Arabidopsis thaliana HDG6 – Homeobox-leucine zipper protein HDG6

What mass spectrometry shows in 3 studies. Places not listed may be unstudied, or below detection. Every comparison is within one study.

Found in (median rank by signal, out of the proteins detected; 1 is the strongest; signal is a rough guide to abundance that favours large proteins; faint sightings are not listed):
cell suspension culture: #1300 of 4800 (1 study)
cultured cells: #1800 of 3500 (1 study)

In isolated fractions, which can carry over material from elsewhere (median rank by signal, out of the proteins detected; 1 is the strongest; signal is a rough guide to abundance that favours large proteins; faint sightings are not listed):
cultured cells, clathrin-coated vesicles: #880 of 3400 (1 study)

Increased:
phosphate vs phosphate-starved [Arabidopsis thaliana suspension cell cultures]: 2.2-fold (n=4)
phosphite vs phosphate-starved [Arabidopsis thaliana suspension cell cultures]: 1.9-fold (n=4)

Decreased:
light-grown vs dark-grown [Arabidopsis thaliana cell suspension cultures]: 1.5-fold (n=4)